# Cimicifugamide A

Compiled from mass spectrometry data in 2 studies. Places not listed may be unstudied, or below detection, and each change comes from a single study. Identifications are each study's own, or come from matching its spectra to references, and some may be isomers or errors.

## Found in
mother bulb (Corydalis yanhusuo): 1 study
son bulb (Corydalis yanhusuo): 1 study
fruit (Eriobotrya japonica): 1 study

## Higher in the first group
maturity period vs expansion period [mother bulbs of field-grown Corydalis yanhusuo]: 4.6× (n=3)